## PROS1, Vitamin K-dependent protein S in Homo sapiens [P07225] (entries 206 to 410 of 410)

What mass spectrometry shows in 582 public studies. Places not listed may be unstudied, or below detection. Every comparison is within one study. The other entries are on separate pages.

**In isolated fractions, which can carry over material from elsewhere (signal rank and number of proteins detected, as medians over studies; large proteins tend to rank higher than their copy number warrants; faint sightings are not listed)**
* blood plasma, extracellular vesicles (Homo sapiens with Mycobacterium tuberculosis) — no. 23 of 140 (1 study)
* blood serum, extracellular vesicles — no. 50 of 580 (2 studies, 26 to 74)
* HepaRG cells, culture medium — no. 34 of 260 (1 study)
* ascites, extracellular vesicles — no. 88 of 1600 (2 studies, 35 to 140)
* RKO cells, culture medium — no. 120 of 2200 (1 study)
* Caco-2 cells, culture medium — no. 120 of 2200 (1 study)
* blood plasma, depleted of abundant proteins — no. 62 of 550 (35 studies, middle half 50 to 74)
* blood serum, pH 7 detergent phase fraction — no. 37 of 170 (1 study)
* blood serum, depleted of abundant proteins — no. 64 of 500 (14 studies, middle half 56 to 69)
* blood plasma, extracellular vesicles (Homo sapiens with Leishmania infantum) — no. 50 of 300 (1 study)
* ascites, depleted of abundant proteins — no. 64 of 420 (1 study)
* cerebrospinal fluid, bead-enriched fraction — no. 95 of 880 (1 study)
* cerebrospinal fluid, extracellular vesicles — no. 120 of 1300 (1 study)
* 1411H cells, culture medium — no. 100 of 990 (1 study)
* leukocyte- and platelet-rich fibrin, culture medium — no. 99 of 900 (1 study)
* blood serum, pH 3 detergent phase fraction — no. 40 of 140 (1 study)
* HCC4006 cells, culture medium — no. 100 of 850 (1 study)
* blood plasma, depleted of abundant proteins (Homo sapiens with Salmonella enterica) — no. 65 of 350 (1 study)
* blood serum, extracellular vesicles (Homo sapiens with Mycobacterium tuberculosis) — no. 72 of 390 (1 study)
* SUIT-2 cells, culture medium — no. 170 of 1900 (1 study)
* amniotic fluid, depleted of abundant proteins (Homo sapiens with Human cytomegalovirus) — no. 120 of 960 (1 study)
* synovial fluid, depleted of abundant proteins — no. 75 of 350 (1 study)
* cerebral organoids, extracellular vesicles — no. 150 of 1300 (1 study)
* cerebrospinal fluid, depleted of abundant proteins — no. 120 of 750 (3 studies, 110 to 120)
* MIA PaCa-2 cells, culture medium — no. 140 of 1100 (1 study)
* iPSC-derived cardiomyocytes, culture medium — no. 170 of 1500 (1 study)
* keratinocytes, culture medium — no. 150 of 1200 (1 study)
* ascites, soluble fraction — no. 89 of 380 (1 study)
* pericardial fluid, depleted of abundant proteins — no. 95 of 380 (1 study)
* hemodialysis filter membrane eluate, eluate — no. 180 of 1000 (1 study)
* HEK293T cells, culture medium — no. 220 of 1600 (1 study)
* HEK293 cells, culture medium — no. 250 of 1900 (2 studies, 150 to 350)
* H1975 cells, culture medium — no. 180 of 920 (2 studies, 100 to 260)
* pancreatic stellate cells, culture medium — no. 200 of 1100 (1 study)
* ASC52telo cells, extracellular vesicles — no. 370 of 3700 (1 study)
* kidney machine perfusate, depleted of abundant proteins — no. 150 of 600 (1 study)
* PANC-1 cells, culture medium — no. 280 of 2000 (2 studies, 71 to 480)
* Kelly cells, culture medium — no. 180 of 690 (1 study)
* HCT116 cells, culture medium — no. 340 of 2400 (2 studies, 170 to 520)
* NB-19 cells, culture medium — no. 190 of 750 (1 study)
* aorta, anion exchange late peak — no. 290 of 1700 (1 study)
* blood, depleted of abundant proteins — no. 240 of 1100 (1 study)
* H3255 cells, culture medium — no. 210 of 840 (1 study)
* adipose-derived stem cells, culture medium — no. 200 of 700 (1 study)
* A431 cells, culture medium — no. 260 of 1100 (1 study)
* bone marrow, extracellular vesicles — no. 240 of 950 (1 study)
* brain microvascular endothelial cells, extracellular vesicles — no. 310 of 1500 (1 study)
* bronchoalveolar lavage fluid, depleted of abundant proteins — no. 330 of 1700 (1 study)
* MDA-MB-231 cells, culture medium — no. 430 of 2700 (3 studies, 300 to 490)
* Huh7 cells, culture medium — no. 310 of 1400 (1 study)
* aorta, anion exchange early peak — no. 290 of 1200 (1 study)
* colorectal cancer organoids, culture medium — no. 520 of 3700 (1 study)
* adipose-derived mesenchymal stromal cells, culture medium — no. 530 of 3700 (2 studies, 220 to 830)
* adipocytes, culture medium — no. 350 of 1600 (1 study)
* carotid atherosclerotic plaque, extracellular vesicles — no. 310 of 1100 (1 study)
* aorta, whole extract — no. 430 of 2000 (1 study)
* mesenchymal stromal cells, extracellular vesicles — no. 480 of 2200 (1 study)
* brain microvascular endothelial cells, culture medium — no. 500 of 1700 (1 study)
* aorta, heparin cation exchange peak — no. 550 of 1900 (1 study)
* MDA-MB-231 cells, extracellular vesicles — no. 580 of 1900 (1 study)
* myotubes, culture medium — no. 690 of 2500 (1 study)
* lung cancer cell lines, culture medium — no. 940 of 4100 (1 study)
* SW480 cells, culture medium — no. 1200 of 5100 (1 study)
* metastatic melanoma tissue, extracellular vesicles — no. 1400 of 6000 (1 study)
* bronchial epithelial cells, mucus — no. 1200 of 4000 (1 study)

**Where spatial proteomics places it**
* endoplasmic reticulum (UniProt gives secreted) — HEK293 cells, THP-1 cells

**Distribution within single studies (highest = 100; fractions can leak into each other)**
* thyroid cancer cells 100, biliary tract cancer cell lines 83, skin cancer cell lines 79, autonomic ganglia cancer cell lines 74, down to haematopoietic and lymphoid cancer cell lines 21
* hepatocytes 100, liver sinusoidal endothelial cells 6, hepatic stellate cells 5
* HEL92.1.7 cells 100, SET-2 cells 17, UT-7 cells 16, OCI-AML5 cells 10, down to THP-1 cells 8
* SH-4 cells 100, G-361 cells 86, SK-MEL-3 cells 51, RPMI-7951 cells 10, down to A375 cells 3
* TT cells 100, KYSE-270 cells 1
* skull 100, pelvis 60, vertebra 39
* stromal vascular fraction 100, white adipose tissue 21
* NCI-H1975 cells culture medium 100, NCI-H1437 cells culture medium 26, NCI-H23 cells culture medium 9
* A2780 cells 100
* fractions of aorta: anion exchange early peak 100, anion exchange late peak 34, whole extract 15
* fractions of aorta: anion exchange late peak 100, whole extract 53, heparin cation exchange peak 43
* fractions of MDA-MB-231 cells: large extracellular vesicles 100, blebbisomes 18, small extracellular vesicles 17, motile vesicles 9

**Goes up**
* aortic valve tissue from human patients; severe calcific aortic stenosis vs non-stenotic controls: 8.5-fold (n=9)
* human carotid artery tissue; complicated lesion vs healthy artery: quantified only in Complicated lesion (n=5)
* human carotid artery tissue; complicated lesion vs atheromatous plaque: 130-fold (n=5)
* primary human coronary artery endothelial cells cultured for 7 days; 1% O2 vs 20% O2 for 7 days: quantified only in 1% O2 (n=5)
* normal human dermal fibroblasts cultured in vitro; conversion into adipocyte-like cells vs non-converted fibroblasts: 14-fold (n=6)
* microdissected parenchymal regions of pancreas from pancreatic ductal adenocarcinoma patients; neoplastic parenchyma vs histologically healthy acinar parenchyma: 1.7-fold (n=9)
* conditioned medium of patient-derived human glioblastoma cell lines MGG4, MGG6 and MGG8; differentiated glioma cells vs glioma stem-like cells: 7.5-fold (n=3)
* human HCC827 lung adenocarcinoma cells; gefitinib-resistant HCC827/GR vs parental HCC827: 4.1-fold (n=3)
* human HCT-116 colon cancer cells; CB093 (24 h) vs DMSO: 1.5-fold (n=4)
* CD34-positive hematopoietic stem cells from mobilized peripheral blood of healthy donors, expanded in vitro; 14 days on 2D polystyrene vs day 0: 3-fold (n=4)
* CD34-positive hematopoietic stem cells from mobilized peripheral blood of healthy donors, expanded in vitro; 14 days on 3D PDMS scaffolds vs day 0: 4.3-fold (n=4)
* human HFFF-TERT fibroblasts, cell-surface glycoprotein enrichment; vaccinia virus infection (18 h) vs mock: 2-fold (n=2)
* NP-40-soluble fraction of human IMR90 lung fibroblasts; replicative senescent vs proliferative: 1.6-fold (n=4)
* NP-40-soluble fraction of human IMR90 lung fibroblasts; replicative senescent vs proliferative, both ATP-supplemented: 1.6-fold (n=4)
* proliferative early-passage human IMR90 lung fibroblasts; hydrogen peroxide (2 h, lysed 24 h later) vs untreated: 2.2-fold (n=3)
* H9 human embryonic stem cells differentiating into induced neurons by NGN2 induction; day 4 vs day 0 of neuronal differentiation: 9.7-fold (n=2)
* H9 human embryonic stem cells differentiating into induced neurons by NGN2 induction; day 6 vs day 0 of neuronal differentiation: 12-fold (n=2)
* H9 human embryonic stem cells differentiating into induced neurons by NGN2 induction; day 8 vs day 0 of neuronal differentiation: 8.5-fold (n=2)
* H9 human embryonic stem cells differentiating into induced neurons by NGN2 induction; day 10 vs day 0 of neuronal differentiation: 12-fold (n=2)
* H9 human embryonic stem cells differentiating into induced neurons by NGN2 induction; day 12 vs day 0 of neuronal differentiation: 9.2-fold (n=2)
* infrarenal abdominal aorta tissue from human adults; aneurysm tissue without thrombus vs control aorta: 3-fold (n=5)
* human iPSC-derived cardiomyocytes; day 60 vs day 5 of maturation, cTnC D65A mutant: 21-fold (n=3)
* human Ff-I01 iPSCs differentiated into hepatocyte-like cells in 2D culture; day 4 of differentiation vs day 0 iPSCs: 2.2-fold (n=2)
* human Ff-I01 iPSCs differentiated into hepatocyte-like cells in 2D culture; day 7 of differentiation vs day 0 iPSCs: 3-fold (n=3)
* human Ff-I01 iPSCs differentiated into hepatocyte-like cells in 2D culture; day 9 of differentiation vs day 0 iPSCs: 3.4-fold (n=3)
* human Ff-I01 iPSCs differentiated into hepatocyte-like cells in 2D culture; day 11 of differentiation vs day 0 iPSCs: 6.4-fold (n=3); this study has 3 more such comparisons
* human K562 cells with SNORD127 gene inactivated; PMA vs untreated, in SNORD127-inactivated cells: 1.9-fold (n=3)
* human K562 cells with SNORD98 gene inactivated; PMA vs untreated, in SNORD98-inactivated cells: 2.2-fold (n=4)
* human K562 cells with SNORD91A gene inactivated; PMA vs untreated, in SNORD91A-inactivated cells: 4-fold (n=4)
* human MDA-MB-231 breast cancer cells; palbociclib (7 days) vs DMSO, in serum-containing medium: 3.2-fold (n=2)
* human MDA-MB-231 breast cancer cells; palbociclib (7 days) vs DMSO, serum-free medium for the last 24 h: 2.8-fold (n=3)
* human MEG-01 megakaryoblastic cells; wild-type FLI1 overexpression vs empty vector: 1.9-fold (n=4)
* human MM.1S multiple myeloma cells; E14 (1 µM, 18 h) vs DMSO: 2.1-fold (n=4)
* human high-grade serous ovarian cancer cells; BCL2 inhibitor (72 h) vs DMSO: 2.2-fold (n=3)
* human PANC-1 pancreatic cancer cells; RMC-7977 (168 h) vs DMSO: 2.6-fold (n=3)
* in vitro differentiated human SGBS adipocytes; 10 µM TBBPS vs DMSO (4 days): 3.3-fold (n=4)
* in vitro differentiated human SGBS adipocytes; 10 µM TBBPS vs DMSO (8 days): 1.6-fold (n=4)
* human SH-SY5Y neuroblastoma cells; retinoic acid in 10% FBS for 6 days vs undifferentiated: quantified only in high RA d6 (n=3)
* human SH-SY5Y neuroblastoma cells; retinoic acid then retinoic acid plus TPA in 10% FBS for 6 days vs undifferentiated: quantified only in high RA/TPA d6 (n=3)
* human SH-SY5Y neuroblastoma cells; differentiation for 10 days vs undifferentiated, wild type: 4.8-fold (n=3)
* human SK-HEP-1 hepatocellular carcinoma cells; 3D culture vs 2D culture: 2.1-fold (n=4)
* full-thickness skin biopsies from leg wounds of healthy older adults; 2 days after wounding vs 1 day after wounding: 1.5-fold (n=14)
* full-thickness skin biopsies from leg wounds of healthy older adults; 7 days after wounding vs 1 day after wounding: 1.3-fold (n=14)
* sputum of adults and adolescents; primary ciliary dyskinesia vs cystic fibrosis before therapy: 2.4-fold (n=29)
* sputum of adults and adolescents; primary ciliary dyskinesia vs cystic fibrosis on elexacaftor/tezacaftor/ivacaftor therapy: 1.8-fold (n=29)
* human SW1222 colorectal cancer cells; hypoxia vs normoxia, both at pH 7.4: 2.3-fold (n=3)
* human SW1222 colorectal cancer cells; hypoxia vs normoxia, both at pH 6.4: 1.7-fold (n=3)
* PMA-differentiated human THP-1 macrophages; MVA infection (4 h) vs mock-infected (4 h): 1.6-fold (n=2)
* PMA-differentiated human THP-1 macrophages; MVA infection (12 h) vs mock-infected (12 h): 2.8-fold (n=2)
* PMA-differentiated human THP-1 macrophages; MVA infection with cytosine arabinoside (12 h) vs mock-infected (12 h): 3-fold (n=2)
* PMA-differentiated human THP-1 macrophages; heat-inactivated MVA (12 h) vs mock-infected (12 h): 1.8-fold (n=2)
* PMA-differentiated human THP-1 macrophages vs human THP-1 cells; PMA-differentiated M0 macrophages vs undifferentiated THP-1 monocytes: 3-fold (n=3)
* human naive pluripotent stem cells differentiated in 2D culture toward trophectoderm; 2% DMSO vs N2B27 medium without DMSO: 1.7-fold
* urine of adult people; CKD stage 3 vs healthy controls: 6.2-fold (n=6)
* urine of adult people; CKD stage 5 vs healthy controls: 36-fold (n=6)
* urine of adult people; CKD stage 5 vs CKD stage 1: 11-fold (n=9)
* urine of people in living kidney transplantation; recipients 4 weeks after transplantation vs donors before transplantation: 2.7-fold (n=23)
* tissue-engineered human veins; reconditioning with whole blood vs decellularized: 3.7-fold (n=15)

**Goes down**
* adrenal gland tissue from children; adrenocortical tumour vs normal adrenal tissue: 2.5-fold (n=32)
* albumin-depleted amniotic fluid from pregnant women; about 31-33 weeks vs about 20 weeks of gestation: 1.4-fold (n=7)
* differentiated polarized monolayers of human ARPE-19 cells; LPS (24 h) vs untreated: 1.4-fold (n=3)
* large extracellular vesicles isolated from blood plasma of healthy adults; 7 days storage vs immediate processing, citrate tube: 4.2-fold (n=3)
* concentrated conditioned medium of human bone marrow-derived multipotent stromal cells cultured in serum-free medium; CHIR99021 vs untreated: 1.5-fold (n=4)
* concentrated conditioned medium of human bone marrow-derived multipotent stromal cells cultured in serum-free medium; CHIR99021 plus IFN-gamma vs untreated: 1.5-fold (n=4)
* concentrated conditioned medium of human bone marrow-derived multipotent stromal cells cultured in serum-free medium; CHIR99021 plus IFN-gamma vs IFN-gamma alone: 1.8-fold (n=4)
* surgically resected breast tissue from patients with triple-negative breast cancer; triple-negative breast tumor vs matched adjacent non-tumor tissue: 6.7-fold (n=9)
* cultured human cancer cells; IMT1 (96 h) vs untreated: 1.8-fold (n=5)
* engineered cardiac microtissues from human embryonic stem cell-derived cardiomyocytes and fibroblasts; hESC-macrophage engraftment vs no macrophages, day 3: 1.9-fold (n=7)
* brain microvessels isolated from post-mortem human cortex; development group (neonates and infants) vs children and adults: 3.9-fold (n=10)
* human CHLA-25 Ewing sarcoma cells with doxycycline-inducible EWSR1-ERG shRNA; doxycycline-induced EWSR1-ERG knockdown vs untreated: 2.3-fold (n=3)
* human colon cancer epithelial cells in culture; PCM554 vs control: 1.9-fold (n=3)
* CT5-3hTERT cancer-associated fibroblast spheroids; everolimus vs DMSO: 1.7-fold (n=3)
* human gingival fibroblasts cultured in vitro; HSV-1 infection 36 h vs 0 h: 2.2-fold (n=3)
* human gingival fibroblasts cultured in vitro; HSV-1 infection 48 h vs 0 h: 2.7-fold (n=3)
* human gingival fibroblasts cultured in vitro; HSV-1 infection 72 h vs 0 h: 2.3-fold (n=3)
* culture medium of differentiated human HepaRG cells; 5 µM tebufenpyrad (24 h) vs DMSO solvent control: 6.4-fold (n=3)
* culture medium of differentiated human HepaRG cells; 10 µM tebufenpyrad (24 h) vs DMSO solvent control: 32-fold (n=3)
* culture medium of differentiated human HepaRG cells; 10 µM tebufenpyrad vs DMSO solvent control, 4 h: 16-fold (n=3)
* culture medium of differentiated human HepaRG cells; 10 µM tebufenpyrad vs DMSO solvent control, 8 h: 13-fold (n=3)
* culture medium of differentiated human HepaRG cells; 10 µM tebufenpyrad vs DMSO solvent control, 24 h: 21-fold (n=3)
* 3D spheroids of primary human hepatocytes; serum-free substitute vs fetal bovine serum at seeding, 1 week culture: 1.6-fold (n=4)
* 3D spheroids of primary human hepatocytes; serum-free substitute vs fetal bovine serum at seeding, 2 weeks culture: 2.3-fold (n=4)
* 3D spheroids of primary human hepatocytes; serum-free substitute vs fetal bovine serum at seeding, 3 weeks culture: 2.8-fold (n=4)
* secretome (conditioned medium) of human Huh-7 cells; 5 uM alpha-amanitin (24 h) vs DMSO control: 2.3-fold (n=2)
* human Huh7.5 hepatoma cells transduced with lentivirus; Zika virus infection vs mock, in empty-vector control cells: 9.7-fold (n=4)
* proliferative early-passage human IMR90 lung fibroblasts; Inflachromene (5 days) vs untreated: 6.1-fold (n=3)
* human induced pluripotent stem cells 201B7 vs human dermal fibroblasts HDF1388 in culture; iPSC 201B7 vs parental dermal fibroblasts: quantified only in Fibroblasts (n=3)
* human JMSU1 bladder cancer cells; erdafitinib-resistant vs parental: 5-fold (n=3)
* culture medium of human kidney PDGFRβ+ mesenchymal cells; TGF-β1 (48 h) vs untreated: 1.3-fold (n=3)
* culture medium of human kidney PDGFRβ+ mesenchymal cells; TGF-β1 (72 h) vs untreated: 1.4-fold (n=3)
* formalin-fixed paraffin-embedded liver tissue from patients with hepatocellular carcinoma; lymphocyte-rich hepatocellular carcinoma vs adjacent normal tissue: 3-fold (n=13)
* surgically resected lung tissue from lung adenocarcinoma patients; lung adenocarcinoma vs matched adjacent normal lung: 2-fold (n=22)
* serum-free culture medium of human MDA-MB-231 breast cancer cells; palbociclib (7 days) vs DMSO: 1.4-fold (n=3)
* human NCI-H1944 lung adenocarcinoma cells; IFN-γ (48 h) vs no IFN-γ, both with negative control siRNA: 1.4-fold (n=3)
* human NCI-H1944 lung adenocarcinoma cells; IFN-γ (48 h) vs no IFN-γ, both with PTP4A1 siRNA: 1.3-fold (n=3)
* human OMM2.5 uveal melanoma cells expressing Cas9 with a doxycycline-inducible CDS2 sgRNA; doxycycline-induced CDS2 knockout vs DMSO vehicle: 1.8-fold (n=3)
* conditioned medium of human pancreatic stellate cells; SHP099 vs DMSO: 1.9-fold (n=3)
* primary human hepatocytes in culture; diclofenac (6 h) vs untreated: 1.7-fold (n=3)
* human induced pluripotent stem cell-derived retinal pigment epithelium monolayers; 12 h after enzymatic dissociation vs undissociated monolayer: 1.5-fold (n=3)
* human induced pluripotent stem cell-derived retinal pigment epithelium monolayers; 48 h after enzymatic dissociation vs undissociated monolayer: 1.4-fold (n=3)
* human umbilical vein endothelial cells (HUVEC) cultured under flow or static conditions; laminar shear stress vs static: 2.6-fold (n=4)
* human umbilical vein endothelial cells (HUVEC) cultured under flow or static conditions; oscillatory shear stress vs static: 3.8-fold (n=4)
* human VL-17A cells (HepG2 derivative overexpressing alcohol dehydrogenase and CYP2E1); 100 mM ethanol for 48 h vs untreated: 2.7-fold (n=5)

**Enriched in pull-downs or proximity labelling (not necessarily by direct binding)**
* anti-HA pull-downs from human A549 cells expressing HA-tagged viral proteins; HA-SARS-CoV-2 ORF8 pull-down vs control pull-down: quantified only in SARS2 ORF8 (n=4)
* anti-HA pull-downs from human A549 cells expressing HA-tagged viral proteins; HA-SARS-CoV ORF8 pull-down vs control pull-down: quantified only in SARS ORF8 (n=4)
* Strep-Tactin pull-downs from pooled human blood plasma; streptolysin O pull-down vs GFP alone, undiluted plasma: 3-fold (n=3, technical repeats)
* anti-FLAG pull-downs from human Flp-In T-REx HEK293 cells inducibly expressing V5-FLAG-tagged GCase or empty vector; wild-type GCase pull-down vs empty vector control: 4.6-fold (n=2)
* anti-FLAG pull-downs from human Flp-In T-REx HEK293 cells inducibly expressing V5-FLAG-tagged GCase or empty vector; E326K GCase pull-down vs empty vector control: 3.7-fold (n=2)
* anti-FLAG pull-downs from human Flp-In T-REx HEK293 cells inducibly expressing V5-FLAG-tagged GCase or empty vector; L444P GCase pull-down vs empty vector control: 3.5-fold (n=2)

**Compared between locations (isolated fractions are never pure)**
* guanidine-HCl extracts of thoracic aortic aneurysm tissue from patients; anion exchange late peak vs protein extract: 2.2-fold higher (n=3)
* guanidine-HCl extracts of thoracic aortic aneurysm tissue from patients; anion exchange early peak vs protein extract: 6.2-fold higher (n=3)
* guanidine-HCl extracts of thoracic aortic aneurysm tissue from patients; anion exchange late peak vs early peak: 3.1-fold lower (n=3)
* Homo sapiens ascites; EV-rich SEC fraction vs bulk protein SEC fraction: 1.8-fold lower (n=12)
* Homo sapiens blood plasma; extracellular vesicles vs neat plasma: 5-fold higher (n=2, technical repeats)
* Homo sapiens blood serum; IgA1 immune complex fraction vs monomeric IgA1 fraction: quantified only in IgA1 immune complexes (n=11)
* Homo sapiens CD4+ T cells; nucleus vs cytosol, resting cells: 3.4-fold higher (n=3)
* cortical brain tissue of healthy adult humans; isolated cerebral vessels vs bulk cortical tissue: 4.7-fold higher (n=4)
* Homo sapiens; cultured fibroblasts vs cultured keratinocytes: 3.5-fold higher (n=5)
* Homo sapiens; hepatic stellate cells vs hepatocytes: 16-fold lower (n=3)
* Homo sapiens iPSC-derived cortical neurons; neurites vs somata, wild-type ZNF804A: 1.7-fold lower (n=5)
* Homo sapiens; liver sinusoidal endothelial cells vs hepatocytes: 17-fold lower (n=3)
* extracellular vesicles from human MDA-MB-231 breast cancer cells; MoVes vs small EVs: 1.5-fold lower (n=3)
* Homo sapiens; stroma vs tumor epithelium: 2.9-fold higher (n=15)
* Homo sapiens; skull vs vertebra: 2.3-fold higher (n=15)
* Homo sapiens; subacromial bursa vs supraspinatus tendon: 1.8-fold lower (n=7)
* Homo sapiens; synovial fluid vs blood plasma: 1.9-fold lower (n=9)
* Homo sapiens; whole adipose tissue vs stromal vascular fraction: 4.6-fold lower (n=7)